**Stfa2l1 – Stefin A2-like 1 in Rattus norvegicus**

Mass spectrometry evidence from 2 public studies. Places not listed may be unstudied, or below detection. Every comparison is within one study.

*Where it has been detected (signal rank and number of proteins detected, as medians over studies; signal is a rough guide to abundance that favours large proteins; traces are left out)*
- cultured neuronal cells	#2700 of 6300 (1 study)

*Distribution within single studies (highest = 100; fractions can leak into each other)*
- angiotumoroids 100

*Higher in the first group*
- angiotumoroid (tumor cells plus microvascular fragments) vs tumor cell spheroid, in angiotumoroids of primary rat breast tumor cells co-cultured with adipose-derived microvascular fragments in low-attachment culture vs spheroids of primary rat breast tumor cells grown in low-attachment culture: quantified only in Angiotumoroid (n=4)
- angiotumoroid (tumor cells plus microvascular fragments) vs microvascular fragment spheroid, in angiotumoroids of primary rat breast tumor cells co-cultured with adipose-derived microvascular fragments in low-attachment culture vs spheroids of rat adipose-derived microvascular fragments grown in low-attachment culture: quantified only in Angiotumoroid (n=4)